6-Aminohexanoic acid

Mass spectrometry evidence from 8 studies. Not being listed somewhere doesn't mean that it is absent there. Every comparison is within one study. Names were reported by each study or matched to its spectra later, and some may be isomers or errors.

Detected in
* cecal contents (Mus musculus): 2 studies
* multiple myeloma cells (Homo sapiens): 1 study
* IMR-90 cells (Homo sapiens): 1 study
* cecal contents (Mesocricetus auratus): 1 study
* gut (Mus musculus): 1 study
* blood plasma (Mus musculus): 1 study
* cecum (Mus musculus): 1 study
* cecum (Mus musculus with microbial community): 1 study
* gut (microbial community with Mus musculus): 1 study
* small intestine contents (microbial community with Mus musculus): 1 study
* cecal contents (microbial community with Mus musculus): 1 study

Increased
* 14SM colonization vs germ-free, both on fiber-free diet — cecal contents of BALB/c mice colonized with a 14-member synthetic human gut microbiota vs cecal contents of germ-free BALB/c mice — 2.5x (n=4)

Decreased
* streptomycin treatment vs untreated — cecal contents of adult C57BL/6 mice — 3.5x (n=4)
* DSS colitis (1.5% DSS for 5 days) vs control — cecal contents of C57BL/6 mice — 1.7x (n=5)
* fiber-rich vs fiber-free diet, both germ-free — cecal contents of germ-free BALB/c mice — 4x (n=4)
* fiber-rich vs fiber-free diet, both colonized with 14SM — cecal contents of BALB/c mice colonized with a 14-member synthetic human gut microbiota — 4.4x (n=4)